## SprD (sprD), Flavobacterium johnsoniae

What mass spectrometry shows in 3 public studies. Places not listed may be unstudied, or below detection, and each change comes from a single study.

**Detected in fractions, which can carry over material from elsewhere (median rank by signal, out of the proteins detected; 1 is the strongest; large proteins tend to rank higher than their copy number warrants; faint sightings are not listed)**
cultured cells, soluble fraction	#110 of 2400 (1 study)
cultured cells, outer membrane	#170 of 1800 (1 study)
cultured cells, membranes	#260 of 1700 (2 studies, 88 to 420)
cultured cells, culture medium	#240 of 1200 (1 study)

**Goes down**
BamA depletion (aTC removed 6 h) vs BamA induced (with aTC), in membranes of Flavobacterium johnsoniae UW101 bamA depletion strain grown in CYE medium: 11x (n=3)